== Trypanosoma cruzi Sylvio X10 amastigotes compared with epimastigotes (rows 1–238 of 1904) ==

Amastigotes are the forms that replicate inside mammalian host cells. Epimastigotes are the dividing forms of the insect vector. The epimastigotes were grown axenically. The amastigotes were recovered from the supernatant of infected rat H9-C2 cardiomyoblast cultures and purified on DEAE-Sephadex.

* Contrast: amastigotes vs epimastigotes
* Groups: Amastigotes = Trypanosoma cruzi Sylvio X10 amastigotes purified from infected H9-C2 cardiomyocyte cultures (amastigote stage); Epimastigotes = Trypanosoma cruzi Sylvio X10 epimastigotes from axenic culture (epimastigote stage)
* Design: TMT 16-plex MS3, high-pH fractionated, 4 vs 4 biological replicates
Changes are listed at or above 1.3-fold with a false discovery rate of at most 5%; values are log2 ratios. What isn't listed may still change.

Of 3332 proteins compared, 927 were higher and 977 lower in “Amastigotes” than in “Epimastigotes”.

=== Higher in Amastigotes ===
{"Symbol": "ECC02_001200", "Description": "Leishmanolysin-like peptidase", "Log2 ratio": "+6.3"}
{"Symbol": "TCDM_13526", "Description": "Leishmanolysin-like peptidase", "Log2 ratio": "+6.2"}
{"Symbol": "C4B63_94g89", "Description": "Putative trans-sialidase, Group II", "Log2 ratio": "+6.0"}
{"Symbol": "Q94798", "Description": "Surface protein-1", "Log2 ratio": "+5.6"}
{"Symbol": "C3747_68g161", "Description": "Amastigote surface antigen", "Log2 ratio": "+5.6"}
{"Symbol": "TCDM_13329", "Description": "Leishmanolysin-like peptidase", "Log2 ratio": "+5.3"}
{"Symbol": "ECC02_010260", "Description": "Sialidase domain-containing protein", "Log2 ratio": "+5.2"}
{"Symbol": "ECC02_013532", "Description": "Sialidase domain-containing protein", "Log2 ratio": "+5.1"}
{"Symbol": "C4B63_11g64", "Description": "Protein kinase domain-containing protein", "Log2 ratio": "+5.1"}
{"Symbol": "C4B63_37g376", "Description": "Putative trans-sialidase, Group II", "Log2 ratio": "+5.1"}
{"Symbol": "TCDM_04801", "Description": "ATP-binding cassette protein", "Log2 ratio": "+5.0"}
{"Symbol": "Tc00.1047053508989.110", "Description": "Uncharacterized protein", "Log2 ratio": "+4.8"}
{"Symbol": "C3747_78g7", "Description": "Putative metacaspase", "Log2 ratio": "+4.8"}
{"Symbol": "C4B63_46g113", "Description": "Putative trans-sialidase, Group V", "Log2 ratio": "+4.7"}
{"Symbol": "C4B63_58g111", "Description": "Vacuolar protein sorting-associated protein 51 homolog", "Log2 ratio": "+4.6"}
{"Symbol": "C4B63_23g72", "Description": "Uncharacterized protein", "Log2 ratio": "+4.6"}
{"Symbol": "C4B63_52g93", "Description": "Putative trans-sialidase", "Log2 ratio": "+4.5"}
{"Symbol": "C4B63_41g277", "Description": "Putative trans-sialidase, Group II", "Log2 ratio": "+4.5"}
{"Symbol": "C4B63_135g21", "Description": "Cytochrome c peroxidase, mitochondrial", "Log2 ratio": "+4.4"}
{"Symbol": "C4B63_44g217", "Description": "J domain-containing protein", "Log2 ratio": "+4.4"}
{"Symbol": "ECC02_001677", "Description": "Protein kinase domain-containing protein", "Log2 ratio": "+4.2"}
{"Symbol": "TCDM_00509", "Description": "Polyprenyl synthase", "Log2 ratio": "+4.1"}
{"Symbol": "Tc00.1047053503865.60", "Description": "Uncharacterized protein", "Log2 ratio": "+4.1"}
{"Symbol": "C4B63_258g18", "Description": "Putative lipase", "Log2 ratio": "+4.1"}
{"Symbol": "C4B63_31g269", "Description": "Putative fucose kinase", "Log2 ratio": "+4.0"}
{"Symbol": "Tc00.1047053506637.30", "Description": "Uncharacterized protein", "Log2 ratio": "+4.0"}
{"Symbol": "TCDM_14419", "Description": "Histone H3 variant", "Log2 ratio": "+4.0"}
{"Symbol": "C3747_143g655c", "Description": "Uncharacterized protein", "Log2 ratio": "+4.0"}
{"Symbol": "C4B63_10g489", "Description": "Arf-GAP domain-containing protein", "Log2 ratio": "+4.0"}
{"Symbol": "C4B63_46g39", "Description": "Putative ABC transporter", "Log2 ratio": "+4.0"}
{"Symbol": "Tc00.1047053510351.120", "Description": "Nudix hydrolase domain-containing protein", "Log2 ratio": "+3.9"}
{"Symbol": "C4B63_16g161", "Description": "STAS domain-containing protein", "Log2 ratio": "+3.9"}
{"Symbol": "C4B63_20g220", "Description": "Autophagy-related protein 27", "Log2 ratio": "+3.8"}
{"Symbol": "C4B63_17g195", "Description": "Putative cop-coated vesicle membrane protein p24", "Log2 ratio": "+3.8"}
{"Symbol": "TCDM_06297", "Description": "Transmembrane 9 superfamily member", "Log2 ratio": "+3.7"}
{"Symbol": "C4B63_32g12", "Description": "High-temperature-induced dauer-formation protein", "Log2 ratio": "+3.7"}
{"Symbol": "TCDM_01363", "Description": "Inosine/uridine-preferring nucleoside hydrolase domain-containing protein", "Log2 ratio": "+3.7"}
{"Symbol": "TCDM_02337", "Description": "Phosphatidic acid phosphatase", "Log2 ratio": "+3.7"}
{"Symbol": "G0Z1J9", "Description": "Flagellum-adhesion glycoprotein", "Log2 ratio": "+3.7"}
{"Symbol": "Tc00.1047053509793.10", "Description": "Kinetoplast DNA-associated protein, putative", "Log2 ratio": "+3.7"}
{"Symbol": "C4B63_83g76", "Description": "Putative Isoprenylcysteine alpha-carbonyl methylesterase", "Log2 ratio": "+3.6"}
{"Symbol": "C4B63_216g34", "Description": "Uncharacterized protein", "Log2 ratio": "+3.6"}
{"Symbol": "C4B63_7g147", "Description": "Uncharacterized protein", "Log2 ratio": "+3.5"}
{"Symbol": "ECC02_010820", "Description": "Sialidase domain-containing protein", "Log2 ratio": "+3.5"}
{"Symbol": "C4B63_95g19", "Description": "Putative AMP deaminase", "Log2 ratio": "+3.5"}
{"Symbol": "TCDM_09277", "Description": "Amastin", "Log2 ratio": "+3.5"}
{"Symbol": "Tc00.1047053509789.50", "Description": "Rab-like GTPase activating protein, putative", "Log2 ratio": "+3.5"}
{"Symbol": "C3747_1g476", "Description": "Putative Unc104-like kinesin", "Log2 ratio": "+3.4"}
{"Symbol": "C4B63_13g240", "Description": "Uncharacterized protein", "Log2 ratio": "+3.4"}
{"Symbol": "C4B63_18g203", "Description": "Uncharacterized protein", "Log2 ratio": "+3.4"}
{"Symbol": "C4B63_124g19", "Description": "Leishmanolysin-like peptidase", "Log2 ratio": "+3.4"}
{"Symbol": "MOQ_000828", "Description": "Retrotransposon hot spot (RHS) protein, putative", "Log2 ratio": "+3.4"}
{"Symbol": "C4B63_303g6", "Description": "Histone H2B", "Log2 ratio": "+3.4"}
{"Symbol": "C4B63_2g105", "Description": "Uncharacterized protein", "Log2 ratio": "+3.4"}
{"Symbol": "C3747_18g194", "Description": "Putative btb/poz domain containing protein", "Log2 ratio": "+3.4"}
{"Symbol": "Tc00.1047053510187.470", "Description": "Transmembrane protein", "Log2 ratio": "+3.4"}
{"Symbol": "C4B63_14g246", "Description": "Putative microtubule-associated protein", "Log2 ratio": "+3.3"}
{"Symbol": "TCDM_07787", "Description": "Thioredoxin", "Log2 ratio": "+3.3"}
{"Symbol": "ECC02_002814", "Description": "WASH complex subunit strumpellin", "Log2 ratio": "+3.3"}
{"Symbol": "TCDM_01445", "Description": "p1/s1 nuclease", "Log2 ratio": "+3.3"}
{"Symbol": "C4B63_13g191", "Description": "Uncharacterized protein", "Log2 ratio": "+3.3"}
{"Symbol": "C4B63_10g404", "Description": "Guanine deaminase", "Log2 ratio": "+3.2"}
{"Symbol": "C4B63_38g80", "Description": "Uncharacterized protein", "Log2 ratio": "+3.2"}
{"Symbol": "C4B63_28g99", "Description": "Transmembrane protein", "Log2 ratio": "+3.2"}
{"Symbol": "Tc00.1047053509209.10", "Description": "Protein RER1", "Log2 ratio": "+3.1"}
{"Symbol": "C3747_369g10", "Description": "Putative trans-sialidase, Group VIII", "Log2 ratio": "+3.1"}
{"Symbol": "MOQ_004308", "Description": "BRCT domain-containing protein", "Log2 ratio": "+3.1"}
{"Symbol": "P40273", "Description": "Histone H1.M6.1", "Log2 ratio": "+3.1"}
{"Symbol": "Tc00.1047053508153.180", "Description": "aspartyl aminopeptidase", "Log2 ratio": "+3.1"}
{"Symbol": "C4B63_164g21", "Description": "Putative retrotransposon hot spot (RHS) protein", "Log2 ratio": "+3.1"}
{"Symbol": "C3747_92g123", "Description": "Alanine--tRNA ligase", "Log2 ratio": "+3.1"}
{"Symbol": "C3747_63g50c", "Description": "Putative acyl-CoA binding protein", "Log2 ratio": "+3.1"}
{"Symbol": "C4B63_8g188", "Description": "Ras-related protein Rab", "Log2 ratio": "+3.0"}
{"Symbol": "C4B63_10g451", "Description": "Phosphate transporter", "Log2 ratio": "+3.0"}
{"Symbol": "C4B63_4g175", "Description": "Putative ras-related protein Rab21", "Log2 ratio": "+3.0"}
{"Symbol": "Tc00.1047053506213.40", "Description": "Leucine-rich repeat protein (LRRP)", "Log2 ratio": "+3.0"}
{"Symbol": "C4B63_26g188", "Description": "Prostaglandin F2alpha synthase", "Log2 ratio": "+3.0"}
{"Symbol": "ECC02_005092", "Description": "Vacuolar protein 14 C-terminal Fig4-binding domain-containing protein", "Log2 ratio": "+3.0"}
{"Symbol": "TCDM_09121", "Description": "Pan3 pseudokinase domain-containing protein", "Log2 ratio": "+3.0"}
{"Symbol": "C4B63_18g325", "Description": "Putative endosomal trafficking protein RME-8", "Log2 ratio": "+3.0"}
{"Symbol": "Tc00.1047053511507.100", "Description": "NFACT RNA-binding domain-containing protein", "Log2 ratio": "+3.0"}
{"Symbol": "C4B63_12g388", "Description": "Uncharacterized protein", "Log2 ratio": "+3.0"}
{"Symbol": "TCDM_02700", "Description": "AB hydrolase-1 domain-containing protein", "Log2 ratio": "+3.0"}
{"Symbol": "TCDM_05529", "Description": "PDEase domain-containing protein", "Log2 ratio": "+2.9"}
{"Symbol": "C4B63_19g46", "Description": "Putative retrotransposon hot spot protein (RHS)", "Log2 ratio": "+2.9"}
{"Symbol": "C4B63_34g317", "Description": "Uncharacterized protein", "Log2 ratio": "+2.9"}
{"Symbol": "TCDM_13865", "Description": "Nucleoplasmin-like domain-containing protein", "Log2 ratio": "+2.9"}
{"Symbol": "C4B63_49g216", "Description": "Putative trans-sialidase, Group II", "Log2 ratio": "+2.9"}
{"Symbol": "C3747_187g137c", "Description": "Uncharacterized protein", "Log2 ratio": "+2.9"}
{"Symbol": "C4B63_4g433", "Description": "EF-hand domain-containing protein", "Log2 ratio": "+2.9"}
{"Symbol": "TCDM_04237", "Description": "Uncharacterized protein", "Log2 ratio": "+2.9"}
{"Symbol": "Tc00.1047053506779.60", "Description": "DNA-direcetd RNA polymerase II, subunit 9, putative", "Log2 ratio": "+2.9"}
{"Symbol": "ECC02_000833", "Description": "EF-hand domain-containing protein", "Log2 ratio": "+2.9"}
{"Symbol": "C4B63_83g85", "Description": "Phospholipase B-like", "Log2 ratio": "+2.8"}
{"Symbol": "C3747_126g141", "Description": "Target of rapamycin (TOR) kinase 1", "Log2 ratio": "+2.8"}
{"Symbol": "C3747_14g197", "Description": "START domain-containing protein", "Log2 ratio": "+2.8"}
{"Symbol": "Tc00.1047053507053.30", "Description": "UfSP1/2/DUB catalytic domain-containing protein", "Log2 ratio": "+2.8"}
{"Symbol": "C4B63_14g62", "Description": "Putative kinetoplast DNA-associated protein", "Log2 ratio": "+2.8"}
{"Symbol": "C4B63_19g22", "Description": "WW domain-containing protein", "Log2 ratio": "+2.8"}
{"Symbol": "Tc00.1047053505999.70", "Description": "Uncharacterized protein", "Log2 ratio": "+2.8"}
{"Symbol": "C4B63_37g419", "Description": "Putative retrotransposon hot spot (RHS) protein", "Log2 ratio": "+2.8"}
{"Symbol": "C4B63_17g108", "Description": "Putative ABC transporter", "Log2 ratio": "+2.8"}
{"Symbol": "C4B63_144g28", "Description": "BSD domain-containing protein", "Log2 ratio": "+2.8"}
{"Symbol": "C4B63_44g169", "Description": "GOLD domain-containing protein", "Log2 ratio": "+2.8"}
{"Symbol": "TCDM_14300", "Description": "Uncharacterized protein", "Log2 ratio": "+2.7"}
{"Symbol": "TCDM_08781", "Description": "Double-strand-break repair protein rad21", "Log2 ratio": "+2.7"}
{"Symbol": "C4B63_23g71", "Description": "Template-activating factor I", "Log2 ratio": "+2.7"}
{"Symbol": "TCDM_08555", "Description": "ERGIC and golgi family 3", "Log2 ratio": "+2.7"}
{"Symbol": "C4B63_81g50", "Description": "Putative sec1-like protein", "Log2 ratio": "+2.7"}
{"Symbol": "C4B63_21g298c", "Description": "Nuclear transport factor 2", "Log2 ratio": "+2.7"}
{"Symbol": "C4B63_17g249", "Description": "PPM-type phosphatase domain-containing protein", "Log2 ratio": "+2.7"}
{"Symbol": "Tc00.1047053509793.50", "Description": "Kinetoplast DNA-associated protein", "Log2 ratio": "+2.6"}
{"Symbol": "TCDM_04591", "Description": "Uncharacterized protein", "Log2 ratio": "+2.6"}

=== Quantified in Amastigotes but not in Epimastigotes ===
{"Gene name": "MOQ_002933", "Name": "ABC transporter domain-containing protein", "Replicates detected": "4/4"}
{"Gene name": "C3747_59g54", "Name": "Putative trans-sialidase, Group II", "Replicates detected": "4/4"}
{"Gene name": "C4B63_31g119", "Name": "Putative trans-sialidase, Group II", "Replicates detected": "4/4"}

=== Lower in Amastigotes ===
{"Gene": "K4DJR1", "Protein": "Proline racemase", "Log2 ratio": -5.3}
{"Gene": "TCDM_06069", "Protein": "Peptidase M20/M25/M40", "Log2 ratio": -4.9}
{"Gene": "MOQ_008779", "Protein": "Glutamamyl carboxypeptidase, putative,metallo-peptidase, clan MH, family M18, putative", "Log2 ratio": -4.9}
{"Gene": "Tc00.1047053510329.190", "Protein": "Uncharacterized protein", "Log2 ratio": -4.8}
{"Gene": "TCDM_08270", "Protein": "inositol-3-phosphate synthase", "Log2 ratio": -4.7}
{"Gene": "C4B63_336g16", "Protein": "Putative amino acid transporter", "Log2 ratio": -4.6}
{"Gene": "C4B63_350g3", "Protein": "Putative glutamamyl carboxypeptidase", "Log2 ratio": -4.5}
{"Gene": "Tc00.1047053510667.120", "Protein": "galactokinase", "Log2 ratio": -4.3}
{"Gene": "C3747_120g133", "Protein": "Uncharacterized protein", "Log2 ratio": -4.2}
{"Gene": "Tc00.1047053509719.40", "Protein": "Cytochrome P450, putative", "Log2 ratio": -4.2}
{"Gene": "TCDM_06461", "Protein": "Protein phosphatase 2C", "Log2 ratio": -4.2}
{"Gene": "C3747_120g134", "Protein": "Unconventional myosin", "Log2 ratio": -4.2}
{"Gene": "Tc00.1047053508241.149", "Protein": "Cystathionine beta-synthase, putative", "Log2 ratio": -4.1}
{"Gene": "C4B63_30g131", "Protein": "Cystathionine beta-synthase", "Log2 ratio": -4.1}
{"Gene": "C3747_20g82", "Protein": "J domain-containing protein", "Log2 ratio": -4.0}
{"Gene": "C3747_14g1823c", "Protein": "Putative 60S acidic ribosomal protein P2", "Log2 ratio": -4.0}
{"Gene": "C4B63_462g10", "Protein": "Putative glutamamyl carboxypeptidase", "Log2 ratio": -4.0}
{"Gene": "Tc00.1047053506263.10", "Protein": "D-isomer specific 2-hydroxyacid dehydrogenase-protein, putative", "Log2 ratio": -3.9}
{"Gene": "TCDM_07956", "Protein": "CHAT domain-containing protein", "Log2 ratio": -3.9}
{"Gene": "C3747_19g168", "Protein": "Putative 60S ribosomal protein L18", "Log2 ratio": -3.9}
{"Gene": "C4B63_336g5", "Protein": "Putative glutamamyl carboxypeptidase", "Log2 ratio": -3.9}
{"Gene": "C4B63_14g5", "Protein": "Putative hexose transporter", "Log2 ratio": -3.8}
{"Gene": "C3747_144g140", "Protein": "Elongation factor 1-alpha", "Log2 ratio": -3.8}
{"Gene": "C4B63_51g207", "Protein": "Nodulin-like domain-containing protein", "Log2 ratio": -3.8}
{"Gene": "Tc00.1047053508045.100", "Protein": "Primase C-terminal 2 domain-containing protein", "Log2 ratio": -3.8}
{"Gene": "C3747_41g197", "Protein": "Putative tyrosine aminotransferase", "Log2 ratio": -3.7}
{"Gene": "C4B63_6g146", "Protein": "Putative haloacid dehalogenase-like hydrolase", "Log2 ratio": -3.7}
{"Gene": "TCDM_06036", "Protein": "Glycerate kinase", "Log2 ratio": -3.7}
{"Gene": "C4B63_2g412", "Protein": "Putative R27-2 protein", "Log2 ratio": -3.7}
{"Gene": "Tc00.1047053506563.210", "Protein": "Calpain-like cysteine peptidase, putative", "Log2 ratio": -3.6}
{"Gene": "ECC02_008166", "Protein": "3-beta hydroxysteroid dehydrogenase/isomerase domain-containing protein", "Log2 ratio": -3.6}
{"Gene": "TCDM_05967", "Protein": "Histidine ammonia-lyase", "Log2 ratio": -3.6}
{"Gene": "C4B63_11g45", "Protein": "Metallocarboxypeptidase 1", "Log2 ratio": -3.6}
{"Gene": "C4B63_101g1", "Protein": "Tyrosine aminotransferase", "Log2 ratio": -3.5}
{"Gene": "C3747_501g7", "Protein": "Putative cystathionine beta-synthase", "Log2 ratio": -3.5}
{"Gene": "C3747_228g36", "Protein": "Putative P-type H+-ATPase", "Log2 ratio": -3.5}
{"Gene": "C4B63_431g2", "Protein": "Putative glutamamyl carboxypeptidase", "Log2 ratio": -3.5}
{"Gene": "C4B63_27g230", "Protein": "Uncharacterized protein", "Log2 ratio": -3.5}
{"Gene": "C3747_229g36", "Protein": "Putative glutamamyl carboxypeptidase", "Log2 ratio": -3.5}
{"Gene": "MOQ_001105", "Protein": "60S ribosomal protein L7, putative", "Log2 ratio": -3.5}
{"Gene": "TCDM_04953", "Protein": "Uncharacterized protein", "Log2 ratio": -3.4}
{"Gene": "TCDM_05286", "Protein": "Mitochondrial carrier protein", "Log2 ratio": -3.4}
{"Gene": "TCDM_08786", "Protein": "Uncharacterized protein", "Log2 ratio": -3.4}
{"Gene": "TCDM_04704", "Protein": "Aminotransferase class IV", "Log2 ratio": -3.4}
{"Gene": "C4B63_2g354", "Protein": "Isopentenyl-diphosphate delta-isomerase", "Log2 ratio": -3.4}
{"Gene": "ECC02_012530", "Protein": "Hexosyltransferase", "Log2 ratio": -3.3}
{"Gene": "C4B63_3g1116", "Protein": "Mitochondrial carrier protein", "Log2 ratio": -3.3}
{"Gene": "C4B63_19g220", "Protein": "Putative calpain-like cysteine peptidase", "Log2 ratio": -3.3}
{"Gene": "TCDM_02558", "Protein": "Cytoskeleton associated protein", "Log2 ratio": -3.3}
{"Gene": "ECC02_006638", "Protein": "40S ribosomal protein S7", "Log2 ratio": -3.3}
{"Gene": "A0SZK3", "Protein": "Thiol transferase Tc52", "Log2 ratio": -3.3}
{"Gene": "C3747_1g681", "Protein": "Putative pre-rRNA-processing protein PNO1", "Log2 ratio": -3.2}
{"Gene": "TCDM_02884", "Protein": "ABC1 protein", "Log2 ratio": -3.2}
{"Gene": "C4B63_53g146", "Protein": "Elongation factor 1 beta central acidic region eukaryote domain-containing protein", "Log2 ratio": -3.2}
{"Gene": "C4B63_2g185", "Protein": "Prostaglandin F2alpha synthase", "Log2 ratio": -3.2}
{"Gene": "Tc00.1047053508461.80", "Protein": "Prostaglandin F2alpha synthase", "Log2 ratio": -3.2}
{"Gene": "ECC02_008852", "Protein": "Aminotransferase class I/classII domain-containing protein", "Log2 ratio": -3.2}
{"Gene": "TCDM_02323", "Protein": "NTF2 domain-containing protein", "Log2 ratio": -3.2}
{"Gene": "TCDM_07108", "Protein": "Uncharacterized protein", "Log2 ratio": -3.2}
{"Gene": "Tc00.1047053506753.150", "Protein": "Rhodanese domain-containing protein", "Log2 ratio": -3.2}
{"Gene": "C4B63_70g572c", "Protein": "Putative cytochrome b5", "Log2 ratio": -3.1}
{"Gene": "C3747_207g110", "Protein": "Cystathionine beta-synthase", "Log2 ratio": -3.1}
{"Gene": "Tc00.1047053511277.160", "Protein": "Ribosomal protein", "Log2 ratio": -3.1}
{"Gene": "C4B63_19g36", "Protein": "Uncharacterized protein", "Log2 ratio": -3.1}
{"Gene": "C4B63_2g152", "Protein": "Chromosome passenger complex (CPC) protein INCENP N terminal", "Log2 ratio": -3.1}
{"Gene": "ECC02_008895", "Protein": "Glutamate dehydrogenase", "Log2 ratio": -3.1}
{"Gene": "TCDM_01841", "Protein": "Transmembrane protein", "Log2 ratio": -3.0}
{"Gene": "C4B63_214g13", "Protein": "Putative UDP-Gal or UDP-GlcNAc-dependent glycosyltransferase", "Log2 ratio": -3.0}
{"Gene": "TCDM_01290", "Protein": "60S ribosomal export protein NMD3", "Log2 ratio": -2.9}
{"Gene": "C4B63_8g189", "Protein": "Putative chaperone DNAJ protein", "Log2 ratio": -2.9}
{"Gene": "TCDM_01635", "Protein": "Nucleolar GTP-binding protein 1", "Log2 ratio": -2.9}
{"Gene": "ECC02_012234", "Protein": "Retrotransposon hot spot (RHS) protein", "Log2 ratio": -2.9}
{"Gene": "C4B63_15g19", "Protein": "Putative NADH-dependent fumarate reductase", "Log2 ratio": -2.9}
{"Gene": "Tc00.1047053509109.120", "Protein": "Protein tyrosine phosphatase, putative", "Log2 ratio": -2.9}
{"Gene": "C4B63_143g25", "Protein": "Putative 60S ribosomal protein L19", "Log2 ratio": -2.9}
{"Gene": "TCDM_02504", "Protein": "WW domain-containing protein", "Log2 ratio": -2.9}
{"Gene": "C3747_69g153", "Protein": "Nucleolar pre-ribosomal-associated protein 1 C-terminal domain-containing protein", "Log2 ratio": -2.8}
{"Gene": "Q9XY64", "Protein": "p28 protein", "Log2 ratio": -2.8}
{"Gene": "C3747_272g3", "Protein": "Uncharacterized protein", "Log2 ratio": -2.8}
{"Gene": "C4B63_20g6", "Protein": "Putative D-isomer specific 2-hydroxyacid dehydrogenase-protein", "Log2 ratio": -2.8}
{"Gene": "C3747_43g125", "Protein": "Nodulin-like domain-containing protein", "Log2 ratio": -2.8}
{"Gene": "TCDM_00045", "Protein": "Transmembrane protein", "Log2 ratio": -2.8}
{"Gene": "TCDM_07892", "Protein": "NADH-dependent fumarate reductase", "Log2 ratio": -2.8}
{"Gene": "TCDM_01337", "Protein": "Uncharacterized protein", "Log2 ratio": -2.8}
{"Gene": "C4B63_167g34", "Protein": "Putative retrotransposon hot spot (RHS) protein", "Log2 ratio": -2.8}
{"Gene": "TCDM_08446", "Protein": "Protein disulfide isomerase", "Log2 ratio": -2.8}
{"Gene": "C4B63_26g204", "Protein": "phosphomevalonate kinase", "Log2 ratio": -2.8}
{"Gene": "TCDM_01468", "Protein": "pyridoxal kinase", "Log2 ratio": -2.7}
{"Gene": "MOQ_001896", "Protein": "dTDP-glucose 4,6-dehydratase, putative", "Log2 ratio": -2.7}
{"Gene": "ECC02_005043", "Protein": "Elongation of fatty acids protein", "Log2 ratio": -2.7}
{"Gene": "TCDM_07422", "Protein": "Flagellar attachment zone protein 1 conserved domain-containing protein", "Log2 ratio": -2.7}
{"Gene": "C4B63_2g732", "Protein": "Uncharacterized protein", "Log2 ratio": -2.7}
{"Gene": "ABCG1", "Protein": "ABCG1 protein", "Log2 ratio": -2.7}
{"Gene": "Tc00.1047053509671.80", "Protein": "60S ribosomal protein L5, putative", "Log2 ratio": -2.7}
{"Gene": "C3747_22g252", "Protein": "Translation initiation factor IF-2, mitochondrial", "Log2 ratio": -2.7}
{"Gene": "C4B63_39g324", "Protein": "Aminomethyltransferase", "Log2 ratio": -2.7}
{"Gene": "C3747_247g16", "Protein": "DRBM domain-containing protein", "Log2 ratio": -2.7}
{"Gene": "TCDM_07301", "Protein": "LysM domain-containing protein", "Log2 ratio": -2.7}
{"Gene": "TCDM_05371", "Protein": "Signal recognition particle subunit SRP72", "Log2 ratio": -2.7}
{"Gene": "Tc52", "Protein": "Thiol transferase Tc52", "Log2 ratio": -2.6}
{"Gene": "ECC02_006641", "Protein": "nicotinamidase", "Log2 ratio": -2.6}
{"Gene": "TCDM_05391", "Protein": "Elongation of fatty acids protein", "Log2 ratio": -2.6}
{"Gene": "C4B63_131g51", "Protein": "Putative retrotransposon hot spot protein (RHS)", "Log2 ratio": -2.6}
{"Gene": "Tc00.1047053510579.70", "Protein": "Nascent polypeptide associated complex subunit, putative", "Log2 ratio": -2.6}
{"Gene": "C4B63_25g232", "Protein": "Uncharacterized protein", "Log2 ratio": -2.6}
{"Gene": "C3747_159g77", "Protein": "Opioid growth factor receptor (OGFr) conserved domain-containing protein", "Log2 ratio": -2.6}
{"Gene": "MOQ_008343", "Protein": "40S ribosomal protein S2, putative", "Log2 ratio": -2.6}
{"Gene": "C4B63_54g29", "Protein": "Small ribosomal subunit protein eS1", "Log2 ratio": -2.6}
{"Gene": "TCDM_07304", "Protein": "Uracil phosphoribosyltransferase", "Log2 ratio": -2.5}
{"Gene": "TCDM_12595", "Protein": "Trans-sialidase", "Log2 ratio": -2.5}
{"Gene": "TCDM_00869", "Protein": "Aspartate aminotransferase", "Log2 ratio": -2.5}
{"Gene": "C4B63_104g102", "Protein": "Uncharacterized protein", "Log2 ratio": -2.5}
{"Gene": "TCDM_01832", "Protein": "Deoxyuridine triphosphatase", "Log2 ratio": -2.5}

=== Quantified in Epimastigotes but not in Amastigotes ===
{"Gene": "C4B63_92g106", "Name": "Phosphatidylinositol-4-phosphate 5-kinase-like protein", "Replicates detected": "4/4"}
{"Gene": "C4B63_9g387", "Name": "Uncharacterized protein", "Replicates detected": "4/4"}
{"Gene": "TCDM_07700", "Name": "Calpain-like cysteine peptidase", "Replicates detected": "4/4"}
{"Gene": "C3747_21g175", "Name": "Uncharacterized protein", "Replicates detected": "4/4"}
{"Gene": "C4B63_8g500", "Name": "sphingosine kinase", "Replicates detected": "4/4"}
{"Gene": "C4B63_12g158", "Name": "Nodulin-like domain-containing protein", "Replicates detected": "4/4"}
{"Gene": "TCDM_08533", "Name": "Present in the outer mitochondrial membrane proteome 22", "Replicates detected": "4/4"}
{"Gene": "C3747_60g73", "Name": "Uncharacterized protein", "Replicates detected": "4/4"}
{"Gene": "ECC02_006710", "Name": "Alanine racemase C-terminal domain-containing protein", "Replicates detected": "4/4"}

Leishmanolysin-like peptidases of the GP63 family, amastigote surface antigen, surface protein-1 and group II trans-sialidases are strongly higher in amastigotes. Epimastigote-associated enzymes are lower, including proline racemase, several glutamamyl carboxypeptidases, inositol-3-phosphate synthase and cystathionine beta-synthase. The amastigotes were extracellular forms from culture supernatant, and their environment differs from axenic medium as well as their stage.